== Mitochondrial Rho GTPase (RHOT1), Canis lupus ==

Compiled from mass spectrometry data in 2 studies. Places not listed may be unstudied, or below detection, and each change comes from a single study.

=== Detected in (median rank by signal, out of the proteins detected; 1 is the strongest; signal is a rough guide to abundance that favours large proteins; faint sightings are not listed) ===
- endothelial colony-forming cells	#3300 of 7200 (1 study)

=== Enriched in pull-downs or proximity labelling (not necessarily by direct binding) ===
- claudin 10b pull-down vs GFP alone, in anti-GFP pull-downs from MDCK-C7 cells expressing tagged human claudins or GFP: 2.2-fold (n=4)
- claudin 11 pull-down vs GFP alone, in anti-GFP pull-downs from MDCK-C7 cells expressing tagged human claudins or GFP: 2.2-fold (n=4)